# Schizosaccharomyces pombe pol3 – DNA polymerase delta catalytic subunit

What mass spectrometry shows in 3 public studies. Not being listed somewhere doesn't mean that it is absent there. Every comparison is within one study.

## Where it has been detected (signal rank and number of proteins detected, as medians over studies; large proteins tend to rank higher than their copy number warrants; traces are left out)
cultured cells — no. 1600 of 3000 (2 studies, 1500 to 1700)

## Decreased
phosphate-free medium for 8 h vs before starvation [Schizosaccharomyces pombe whole-cell lysates]: 1.5×
phosphate-free medium for 12 h vs before starvation [Schizosaccharomyces pombe whole-cell lysates]: 1.7×
phosphate-free medium for 24 h vs before starvation [Schizosaccharomyces pombe whole-cell lysates]: 1.7×